# Succinoyltaurine

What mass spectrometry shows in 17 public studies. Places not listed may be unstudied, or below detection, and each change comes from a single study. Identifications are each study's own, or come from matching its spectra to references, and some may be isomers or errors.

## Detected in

  blood plasma (Homo sapiens) | 6 studies
  blood serum (Mus musculus) | 2 studies
  right ventricle (Rattus norvegicus) | 2 studies
  cecum (Mus musculus with Escherichia coli) | 1 study
  heart (Mus musculus) | 1 study
  colon contents (Mus musculus) | 1 study
  cecal contents (Mus musculus) | 1 study
  gastrocnemius muscle (Mus musculus) | 1 study
  blood plasma (Rattus norvegicus) | 1 study
  feces (microbial community with Homo sapiens) | 1 study

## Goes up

  blood plasma of obese adults vs blood plasma of lean adults without neuropathy | obesity without neuropathy vs lean controls | 1.5-fold (n=43)